# kvs-5 (BTB domain-containing protein) in Caenorhabditis elegans

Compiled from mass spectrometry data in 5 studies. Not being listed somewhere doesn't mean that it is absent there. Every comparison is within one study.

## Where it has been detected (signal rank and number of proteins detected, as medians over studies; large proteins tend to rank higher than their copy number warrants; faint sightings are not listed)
• young adult: no. 2200 of 5400 (1 study)
• whole animal: no. 3700 of 5500 (2 studies, 3200 to 4200)

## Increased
• tif-1A RNAi vs control RNAi at adult day 12 — whole adult Caenorhabditis elegans worms fed E. coli HT115 — 1.7-fold (n=5)

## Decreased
• UV-B (60 mJ/cm2, 6 h) vs mock treatment — whole L1 larvae of Caenorhabditis elegans (wild type N2) — 1.6-fold (n=5)
• UV-B (60 mJ/cm2, 6 h) vs mock treatment — whole L1 larvae of Caenorhabditis elegans lin-52(n771) mutants — 2.1-fold (n=5)
• adult day 12 vs adult day 2, both control RNAi — whole adult Caenorhabditis elegans worms fed E. coli HT115 — 2.1-fold (n=5)